PA3211 (Probable permease of ABC transporter), Pseudomonas aeruginosa

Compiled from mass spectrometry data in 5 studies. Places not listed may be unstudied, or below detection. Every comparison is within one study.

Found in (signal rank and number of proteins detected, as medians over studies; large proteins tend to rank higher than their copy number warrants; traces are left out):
  cultured cells (Pseudomonas aeruginosa with Pseudomonas phage WCHPA-P1); rank 1600 of 3400 (1 study)
  cultured cells; rank 1900 of 3100 (4 studies, 1600 to 2300)

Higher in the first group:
  carbenicillin (4 h) vs untreated 4 h control — Pseudomonas aeruginosa clinical isolate LESB58 grown in cation-adjusted Mueller-Hinton broth — 2.3-fold (n=4)

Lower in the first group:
  hydrogen peroxide (2 h) vs untreated 2 h control — Pseudomonas aeruginosa clinical isolate LESB58 grown in cation-adjusted Mueller-Hinton broth — 1.7-fold (n=4)
  oxaborole-resistant mutant 5 vs wild type — Pseudomonas aeruginosa cultured in LB medium to early stationary phase — 1.9-fold (n=4)
  oxaborole-resistant mutant 7 vs wild type — Pseudomonas aeruginosa cultured in LB medium to early stationary phase — 2.1-fold (n=4)